# Rhizobium favelukesii ctpA (Carboxyl-terminal processing protease)

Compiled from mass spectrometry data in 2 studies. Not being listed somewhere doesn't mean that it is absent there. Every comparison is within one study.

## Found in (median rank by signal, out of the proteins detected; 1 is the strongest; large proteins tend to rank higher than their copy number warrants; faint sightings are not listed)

* cultured cells [#160 of 3300 (1 study)]

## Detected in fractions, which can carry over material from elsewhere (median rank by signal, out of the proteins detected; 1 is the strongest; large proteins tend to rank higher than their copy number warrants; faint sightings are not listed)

* cultured cells, cytosol [#49 of 1800 (1 study)]
* cultured cells, membranes [#170 of 2800 (1 study)]
* cultured cells, culture medium [#110 of 1000 (1 study)]